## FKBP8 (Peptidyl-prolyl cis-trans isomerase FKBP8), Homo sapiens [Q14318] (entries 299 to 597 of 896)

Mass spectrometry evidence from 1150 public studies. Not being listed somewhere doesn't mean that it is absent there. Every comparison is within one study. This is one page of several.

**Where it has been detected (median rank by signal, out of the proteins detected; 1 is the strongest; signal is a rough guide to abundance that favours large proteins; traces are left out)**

* lentoid bodies — no. 2300 of 8700 (1 study)
* vertebra bone marrow — no. 1800 of 5400 (1 study)
* MCF-7 cells — no. 1700 of 5000 (27 studies, middle half 1400 to 2000)
* lymphoma cell lines — no. 2300 of 9100 (1 study)
* blood platelets — no. 1500 of 3700 (2 studies, 1400 to 1500)
* T47D cells — no. 1800 of 5600 (5 studies, 1200 to 2600)
* PC-3 cells — no. 1900 of 6400 (9 studies, middle half 1800 to 2400)
* OMM2.3 cells — no. 1400 of 3300 (1 study)
* hCMEC/D3 cells — no. 1800 of 5500 (2 studies, 1400 to 2300)
* BeWo b30 cells — no. 1500 of 4000 (1 study)
* bone marrow plasma cells — no. 1700 of 4900 (2 studies, 1400 to 2100)
* HEK293T cells — no. 1800 of 5500 (42 studies, middle half 1300 to 2200)
* HFE145 cells — no. 1200 of 2400 (1 study)
* KG-1a cells — no. 1900 of 6000 (1 study)
* myotubes — no. 1500 of 3700 (2 studies, 1300 to 1600)
* DLD-1 cells — no. 1800 of 5600 (6 studies, 1500 to 2300)
* iPSC-derived neuronal cells — no. 2200 of 7600 (1 study)
* bronchial epithelial cells — no. 1700 of 4600 (2 studies, 1300 to 2000)
* parietal cortex — no. 1500 of 3700 (1 study)
* SK-OV-3 cells — no. 1600 of 4400 (4 studies, 750 to 2100)
* HGEK-16 gingival keratinocytes — no. 1400 of 3100 (1 study)
* KARPAS-45 cells — no. 1400 of 3400 (1 study)
* lymphoblastoid cells — no. 1500 of 3600 (2 studies, 1100 to 1900)
* DAOY cells — no. 1900 of 5900 (2 studies, 1700 to 2100)
* cancer-associated fibroblasts — no. 2000 of 6700 (2 studies, 1800 to 2300)
* pancreatic stellate cells — no. 1600 of 4200 (1 study)
* LM3 cells — no. 1800 of 5300 (1 study)
* CHLA-266 cells — no. 1300 of 2700 (1 study)
* synovial fibroblasts — no. 1900 of 6000 (1 study)
* HFF-1 cells — no. 1800 of 5400 (3 studies, 1500 to 2400)
* cultured breast cell line — no. 2100 of 6900 (1 study)
* GP2d cells — no. 2000 of 6200 (1 study)
* NALM-6 cells — no. 2300 of 8100 (1 study)
* bone marrow mesenchymal stem cells — no. 1900 of 5500 (2 studies, 1800 to 1900)
* differentiated neurons — no. 1400 of 3200 (1 study)
* lung microvascular endothelial cells — no. 1700 of 4600 (1 study)
* MOLT-16 cells — no. 1500 of 3400 (1 study)
* HUVEC-CS cells — no. 1900 of 5900 (1 study)
* A549 cells (Homo sapiens with Severe acute respiratory syndrome coronavirus 2) — no. 2000 of 6000 (2 studies, 1900 to 2000)
* SW480 cells — no. 2100 of 7200 (6 studies, 900 to 3900)
* CCRF-CEM cells — no. 1500 of 3600 (1 study)
* microglia — no. 2200 of 7200 (1 study)
* RS4;11 cells — no. 1900 of 5800 (1 study)
* tumor-associated macrophages — no. 1700 of 4700 (2 studies, 1300 to 2100)
* SK-MEL-2 cells — no. 2300 of 8000 (1 study)
* Huh7 cells (Homo sapiens with MERS coronavirus) — no. 2100 of 6900 (1 study)
* RKO cells — no. 1900 of 5600 (8 studies, middle half 1200 to 2100)
* iPSC-derived astrocytes (Homo sapiens with JC polyomavirus) — no. 2200 of 7600 (1 study)
* trophectoderm stem cells — no. 1400 of 3000 (1 study)
* right atrium — no. 1900 of 5200 (2 studies, 1700 to 2000)
* brain microvascular endothelial cells — no. 1800 of 4900 (5 studies, 1400 to 1900)
* Panc-1 cells — no. 2100 of 6600 (5 studies, 1700 to 3200)
* CD8+ T cell clones — no. 1400 of 2800 (1 study)
* myoblasts (Homo sapiens with Zika virus) — no. 1500 of 3300 (1 study)
* CD8+ T cells — no. 1400 of 2900 (1 study)
* Caco-2 cells (Homo sapiens with Severe acute respiratory syndrome coronavirus 2) — no. 1800 of 5100 (4 studies, 900 to 2200)
* SK-N-BE(2) cells (Homo sapiens with Human alphaherpesvirus 3) — no. 1900 of 5600 (1 study)
* left atrium — no. 1900 of 5300 (1 study)
* nasal epithelium ALI culture (Homo sapiens with Severe acute respiratory syndrome coronavirus 2) — no. 1700 of 4300 (1 study)
* PEER cells — no. 1500 of 3400 (1 study)
* mature monocyte-derived dendritic cells — no. 1600 of 3800 (1 study)
* neural stem cell spheroids — no. 1300 of 2600 (1 study)
* LS174T cells — no. 1800 of 4700 (2 studies, 1200 to 2400)
* myoblasts — no. 1500 of 3400 (1 study)
* SF188 cells — no. 1400 of 2800 (1 study)
* Mast97 cells — no. 2400 of 8700 (1 study)
* left atrial appendage — no. 1200 of 2200 (1 study)
* brainstem — no. 1600 of 4000 (1 study)
* HepAD38 cells — no. 1700 of 4400 (1 study)
* RPE1 cells — no. 1600 of 3800 (4 studies, 1200 to 1700)
* TEX cells — no. 2100 of 6800 (1 study)
* ALL-SIL cells — no. 1500 of 3300 (1 study)
* HGEK-16 gingival keratinocytes (Homo sapiens with Aggregatibacter aphrophilus with Aggregatibacter actinomycetemcomitans) — no. 1500 of 3300 (1 study)
* urinary bladder — no. 1800 of 4600 (1 study)
* SeAx cells — no. 1500 of 3500 (1 study)
* CD34+ bone marrow cells — no. 1700 of 4100 (1 study)
* Ramos cells — no. 1800 of 4500 (5 studies, 390 to 2300)
* T-ALL cells — no. 1800 of 4800 (2 studies, 730 to 2900)
* SUP-T1 cells — no. 1400 of 2700 (2 studies, 1100 to 1600)
* craniopharyngioma — no. 1900 of 5300 (1 study)
* Hs 578T cells — no. 2000 of 5600 (2 studies, 1100 to 2800)
* 2102Ep cells — no. 1500 of 3200 (1 study)
* premotor cortex — no. 1600 of 3700 (1 study)
* LGG275 astrocytoma cells — no. 1900 of 5300 (1 study)
* U2OS cells — no. 1900 of 5000 (19 studies, middle half 1700 to 2500)
* SKM-1 cells — no. 2000 of 6000 (1 study)
* kidney tubular epithelial cells — no. 2500 of 9200 (1 study)
* cerebellum — no. 1600 of 3700 (5 studies, 1200 to 2100)
* low-grade serous ovarian carcinoma cell lines — no. 2000 of 5500 (1 study)
* MEL202 R625G-DEG cells — no. 2400 of 7900 (1 study)
* limbal epithelial stem cells — no. 1700 of 4100 (1 study)
* frontal cortex — no. 1600 of 3700 (3 studies, 1600 to 3200)
* adrenal gland — no. 2200 of 6900 (2 studies, 1700 to 2800)
* PLB-985 cells — no. 2000 of 5900 (1 study)
* Calu-3 cells (Homo sapiens with Severe acute respiratory syndrome coronavirus 2) — no. 2300 of 7400 (3 studies, 2200 to 2500)
* OVCAR-8 cells — no. 2100 of 6000 (3 studies, 1200 to 2400)
* HGEK-16 gingival keratinocytes (Homo sapiens with Aggregatibacter actinomycetemcomitans) — no. 1500 of 3300 (1 study)
* HaCaT cells — no. 2300 of 7100 (4 studies, 1500 to 2900)
* NCI-H838 cells — no. 1500 of 3100 (1 study)
* ME-1 cells — no. 2000 of 5800 (1 study)
* motor cortex — no. 1500 of 3000 (1 study)
* MOLM-13 cells — no. 2100 of 5800 (3 studies, 880 to 2400)
* MCF7 and T47D cells — no. 2300 of 7400 (1 study)
* MDA-MB-435 cells — no. 1200 of 2000 (1 study)
* esophagus — no. 2100 of 5800 (3 studies, 1800 to 2700)
* articular chondrocytes — no. 2300 of 7200 (1 study)
* left ventricle — no. 1900 of 5000 (5 studies, 1700 to 2000)
* Capan-2 cells — no. 1600 of 3700 (2 studies)
* CD4+CCR6+ T cells — no. 1900 of 5000 (1 study)
* skin organoid epidermis — no. 2300 of 7100 (1 study)
* SW1463 cells — no. 2500 of 8600 (1 study)
* BLM cells — no. 2400 of 7700 (1 study)
* KG-1 cells — no. 2100 of 6000 (1 study)
* A549 cells (Homo sapiens with Simian adenovirus Y25 with Severe acute respiratory syndrome coronavirus 2) — no. 2200 of 6400 (1 study)
* aortic endothelial cells — no. 2100 of 6100 (2 studies, 2000 to 2300)
* HepG2 cells — no. 2100 of 5800 (21 studies, middle half 1700 to 2600)
* HPAF-II cells — no. 1900 of 4900 (1 study)
* hepatocytes — no. 1800 of 4300 (6 studies, 1200 to 2000)
* BPH1 cells — no. 1100 of 1600 (1 study)
* UM-UC-3 cells — no. 1500 of 3100 (1 study)
* A549 cells (Homo sapiens with Human adenovirus C serotype 5) — no. 2100 of 5600 (1 study)
* pelvis bone marrow — no. 2000 of 5500 (1 study)
* B cells — no. 1900 of 4900 (2 studies, 1300 to 2500)
* HMEC-1 cells — no. 1600 of 3300 (1 study)
* U937 cells — no. 2200 of 6100 (4 studies, 1100 to 2500)
* cortical organoids — no. 1900 of 4900 (4 studies, 1100 to 2800)
* VCaP cells — no. 2200 of 6300 (2 studies, 1200 to 3200)
* low-density neutrophils — no. 1600 of 3200 (1 study)
* THP-1 macrophages — no. 2000 of 5200 (6 studies, 1600 to 3000)
* Huh7 cells (Homo sapiens with Zika virus) — no. 1200 of 1800 (1 study)
* colon cancer cells — no. 2200 of 6100 (1 study)
* SiHa cells (Homo sapiens with Human papillomavirus type 16) — no. 1700 of 3900 (1 study)
* cerebral cortex — no. 2100 of 5500 (5 studies, 1400 to 4000)
* bone marrow mesenchymal stromal cells — no. 1900 of 4800 (2 studies, 1800 to 2100)
* hTERT RPE-1 cells — no. 2400 of 7100 (3 studies, 1500 to 3000)
* SD-1 cells — no. 2100 of 5700 (1 study)
* AsPC-1 cells — no. 2000 of 5300 (2 studies, 1600 to 2500)
* pancreatic β-like cell spheroids — no. 1400 of 2400 (1 study)
* small airway — no. 1400 of 2600 (1 study)
* embryoid bodies — no. 2400 of 7200 (1 study)
* N/TERT keratinocytes — no. 1900 of 4700 (1 study)
* intracellular in epithelial cells (Pseudomonas aeruginosa with Homo sapiens) — no. 1800 of 4200 (1 study)
* glioblastoma stem cells — no. 1500 of 2900 (2 studies, 990 to 2100)
* intermediate monocytes — no. 1800 of 4100 (1 study)
* NCH82 cells — no. 1400 of 2600 (1 study)
* HCT-15 cells — no. 2100 of 5400 (1 study)
* pheochromocytoma cells — no. 1700 of 3600 (1 study)
* 92-1 cells — no. 1500 of 2900 (1 study)
* OECM-1 cells — no. 2300 of 6700 (1 study)
* medulloblastoma — no. 2500 of 7700 (2 studies, 2300 to 2700)
* mature monocyte-derived dendritic cells (Homo sapiens with human herpesvirus 1) — no. 1700 of 3800 (1 study)
* trophoblast stem cells — no. 2100 of 5200 (2 studies, 2000 to 2100)
* KGN cells — no. 1800 of 4100 (3 studies, 1700 to 1900)
* iPSC-derived podocytes — no. 1700 of 3400 (1 study)
* monocyte-derived mature dendritic cells — no. 1800 of 3900 (1 study)
* ventricular zone — no. 1400 of 2600 (1 study)
* adipose-derived stem cells — no. 1600 of 3100 (1 study)
* SK-MEL-239 cells — no. 2000 of 4700 (1 study)
* intrahepatic cholangiocarcinoma cell lines — no. 1500 of 2700 (1 study)
* WI-38 cells — no. 1400 of 2500 (1 study)
* A-498 cells — no. 2500 of 7400 (1 study)
* Huh-7 Lunet cells — no. 1500 of 2700 (1 study)
* HT-1080 cells — no. 1900 of 4600 (4 studies, 680 to 2700)
* UPMM3 cells — no. 1600 of 3200 (1 study)
* right atrial appendage — no. 1800 of 3900 (1 study)
* skin tumor — no. 2300 of 6500 (1 study)
* mature monocyte-derived dendritic cells (Homo sapiens with human herpesvirus 2) — no. 1800 of 3800 (1 study)
* foreskin fibroblasts — no. 2100 of 5100 (2 studies, 1400 to 2700)
* diffuse intrinsic pontine glioma cells — no. 1700 of 3300 (1 study)
* cholangiocytes — no. 2500 of 7500 (1 study)
* ARPE-19 cells — no. 2300 of 6600 (2 studies, 1800 to 2800)
* Caco-2 cells — no. 2000 of 4900 (4 studies, 910 to 2800)
* brain organoids (Homo sapiens with Oropouche virus) — no. 2100 of 5200 (1 study)
* iPSC-derived macrophages — no. 1900 of 4500 (4 studies, 1400 to 2600)
* A549-hACE2 cells — no. 2400 of 6700 (1 study)
* A1847 cells — no. 1900 of 4400 (1 study)
* coronary artery endothelial cells — no. 2000 of 4700 (3 studies, 1800 to 2900)
* HGEK-16 gingival keratinocytes (Homo sapiens with Aggregatibacter aphrophilus) — no. 1700 of 3300 (1 study)
* OE33 cells — no. 2000 of 4600 (2 studies, 1600 to 2300)
* myospheres — no. 1400 of 2500 (1 study)
* GAMG cells — no. 2400 of 7000 (2 studies, 2200 to 2700)
* cartilage chondrocytes — no. 1600 of 3100 (1 study)
* cervical squamous cell carcinoma cells — no. 2300 of 6300 (1 study)
* gingival fibroblasts (Homo sapiens with Human alphaherpesvirus 1) — no. 2100 of 5200 (1 study)
* 1411H cells — no. 1300 of 2100 (1 study)
* platelets — no. 1700 of 3500 (3 studies, 1300 to 2000)
* epidermal keratinocytes — no. 1700 of 3400 (2 studies, 860 to 2500)
* femoral artery — no. 1800 of 3600 (1 study)
* hepatic stellate cells — no. 2300 of 6400 (1 study)
* MM.1S cells — no. 2200 of 5900 (7 studies, 1400 to 4300)
* HPNE cells — no. 2100 of 4900 (1 study)
* placenta — no. 1500 of 2500 (1 study)
* chronic lymphocytic leukemia cells — no. 1900 of 4000 (2 studies, 1700 to 2000)
* UPMM2 cells — no. 1600 of 3000 (1 study)
* JHOC-5 cells — no. 2400 of 6900 (2 studies, 1400 to 3500)
* LS1034 cells — no. 2600 of 7900 (1 study)
* KBM-7 cells — no. 2600 of 7500 (1 study)
* EA.hy926 cells — no. 2600 of 7900 (2 studies)
* ovarian clear cell carcinoma cells — no. 2300 of 6100 (1 study)
* pelvis — no. 2200 of 5400 (1 study)
* monocytes — no. 1900 of 3900 (1 study)
* sperm — no. 2100 of 5000 (4 studies, 1100 to 2500)
* MUTZ-3 cells — no. 1900 of 4200 (1 study)
* placental villi — no. 1700 of 3200 (1 study)
* ovarian tumor — no. 2600 of 7300 (3 studies, 2100 to 3200)
* OE19 cells — no. 1700 of 3200 (1 study)
* brain — no. 2100 of 5100 (3 studies, 2000 to 2800)
* monocyte-derived mature dendritic cells (Homo sapiens with Human alphaherpesvirus 2) — no. 1900 of 3900 (1 study)
* A549-hACE2 cells (Homo sapiens with Severe acute respiratory syndrome coronavirus 2) — no. 2500 of 6700 (1 study)
* medulloblastoma tumor — no. 2800 of 8300 (1 study)
* HD-MB03 cells — no. 2000 of 4300 (2 studies, 1500 to 2500)
* SUM159PT cells — no. 2300 of 5600 (5 studies, 1400 to 4300)
* paraganglioma — no. 1800 of 3500 (1 study)
* primary hepatocytes — no. 2200 of 5400 (2 studies, 1900 to 2600)
* naive T cells — no. 2200 of 5400 (1 study)
* T24 cells — no. 2400 of 6400 (2 studies, 1600 to 3300)
* cardiac fibroblasts — no. 1700 of 3200 (2 studies, 1600 to 1800)
* 22Rv1 cells — no. 2200 of 5200 (7 studies, 1200 to 3100)
* A549-ACE2 cells — no. 2300 of 5700 (3 studies, 1700 to 3000)
* blood neutrophils — no. 1900 of 3900 (6 studies, 1100 to 2500)
* BEAS-2B cells — no. 2200 of 5100 (2 studies, 1300 to 3100)
* Huh7 cells (Homo sapiens with SARS coronavirus) — no. 2500 of 6500 (1 study)
* colon organoids — no. 2300 of 5400 (2 studies)
* bronchial epithelial cells (Homo sapiens with Severe acute respiratory syndrome-related coronavirus) — no. 2300 of 5400 (1 study)
* dermal lymphatic endothelial cells — no. 2100 of 4600 (1 study)
* pancreatic islets — no. 2300 of 5800 (2 studies, 2200 to 2400)
* pancreatic tumor — no. 2800 of 8200 (2 studies, 2700 to 2900)
* occipital cortex — no. 1900 of 3800 (1 study)
* HCT116 cells — no. 2400 of 5900 (26 studies, middle half 2200 to 2600)
* cytotrophoblast progenitor cells — no. 1700 of 2900 (1 study)
* skull — no. 2200 of 5100 (1 study)
* SK-BR-3 cells — no. 2300 of 5600 (1 study)
* RCC4 cells — no. 2500 of 6300 (1 study)
* breast — no. 2000 of 4200 (2 studies, 1700 to 2300)
* umbilical vein endothelial cells — no. 2300 of 5600 (4 studies, 1200 to 3700)
* kidney cortex — no. 2100 of 4600 (2 studies, 1900 to 2300)
* NLF cells — no. 1900 of 3600 (1 study)
* bronchial epithelial cells (Homo sapiens with Severe acute respiratory syndrome coronavirus 2) — no. 2300 of 5400 (1 study)
* monocyte-derived mature dendritic cells (Homo sapiens with Human alphaherpesvirus 1) — no. 1900 of 3900 (1 study)
* thoracic aorta — no. 2600 of 6800 (1 study)
* heart — no. 2000 of 4200 (3 studies, 1500 to 2200)
* MelJuSo cells — no. 2200 of 5000 (2 studies, 1600 to 2900)
* LM2 cells — no. 2700 of 7400 (1 study)
* CFPAC-1 cells — no. 1500 of 2300 (1 study)
* RC-K8 cells — no. 2800 of 7800 (1 study)
* liver spheroids — no. 2400 of 5900 (1 study)
* K029A cells — no. 2600 of 6600 (1 study)
* exocrine pancreas — no. 2400 of 5800 (2 studies, 1800 to 3000)
* AMO-1 cells — no. 2300 of 5300 (1 study)
* hippocampal graft (Homo sapiens with Mus musculus) — no. 2800 of 7600 (1 study)
* esophageal epithelium — no. 1600 of 2500 (1 study)
* A549 cells — no. 2600 of 6700 (22 studies, middle half 2100 to 2900)
* transplanted colon organoids — no. 2200 of 4700 (1 study)
* lung — no. 2300 of 5300 (4 studies, 1600 to 2600)
* honeycomb cyst airway — no. 1900 of 3500 (1 study)
* 1BR3-hTERT cells — no. 2800 of 7400 (1 study)
* pluripotent stem cell-derived neurons — no. 2000 of 4100 (1 study)
* cortical plate — no. 1600 of 2600 (1 study)
* SCaBER cells — no. 2400 of 5400 (1 study)
* olfactory mucosa — no. 1900 of 3300 (1 study)
* low-grade serous ovarian cancer cells — no. 1900 of 3400 (1 study)
* liver — no. 2300 of 4900 (15 studies, middle half 2100 to 2400)
* VL-17A cells — no. 2500 of 6100 (1 study)
* KYSE-270 cells — no. 3000 of 8300 (1 study)
* activated CD4+ T cells — no. 1900 of 3400 (1 study)
* Kasumi-1 cells — no. 2300 of 5000 (2 studies, 1800 to 2800)
* KM12 cells — no. 2700 of 6700 (1 study)
* bone marrow mesenchymal progenitor cells — no. 1900 of 3500 (1 study)
* podocytes — no. 1800 of 2900 (1 study)
* vertebra — no. 2500 of 5700 (1 study)
* OCI cells — no. 1800 of 2900 (1 study)
* MKN cells — no. 1600 of 2200 (1 study)
* cultured adipocytes — no. 2600 of 6000 (1 study)
* olfactory bulb — no. 1900 of 3300 (1 study)
* placental villi (Homo sapiens with Zika virus) — no. 1900 of 3200 (1 study)
* high-grade glioma — no. 2200 of 4600 (1 study)
* adipocytes — no. 2000 of 3700 (2 studies, 1500 to 2600)
* UMRC-2 cells — no. 1600 of 2400 (1 study)
* HPB-ALL cells — no. 1900 of 3200 (1 study)
* Huh7 xenograft tumor (Homo sapiens with Mus musculus) — no. 2200 of 4400 (1 study)
* colorectal tumor — no. 2600 of 6100 (3 studies, 2200 to 3800)
* BT12 cells — no. 1600 of 2400 (1 study)
* colorectal cancer organoids — no. 2700 of 6300 (2 studies, 2200 to 3100)
* H4 cells — no. 2400 of 5100 (1 study)
* substantia nigra — no. 2400 of 5000 (2 studies, 2100 to 2700)
* carotid atherosclerotic plaque — no. 2200 of 4400 (1 study)
* GSC456 glioblastoma stem cells — no. 2800 of 7000 (1 study)
* lung tumor — no. 2500 of 5700 (4 studies, 1900 to 3300)
* A549 cells (Homo sapiens with Influenza A virus) — no. 2800 of 7100 (4 studies, 2000 to 3100)
* mammary xenograft tumor (Homo sapiens with Mus musculus) — no. 3000 of 8100 (1 study)
* Caki-1 cells — no. 1800 of 2800 (2 studies, 1300 to 2200)
* hepatocyte spheroids — no. 1900 of 3200 (1 study)
* ileum — no. 2000 of 3500 (1 study)
* A431/CCKBR cells — no. 2000 of 3500 (1 study)
* RPTEC/TERT1 cells — no. 2200 of 4000 (1 study)
* OCI-Ly1 cells — no. 3000 of 7900 (1 study)
* iris — no. 1800 of 2800 (1 study)
* UPMD2 cells — no. 1900 of 3200 (1 study)
* SK-HEP-1 cells — no. 2100 of 3600 (1 study)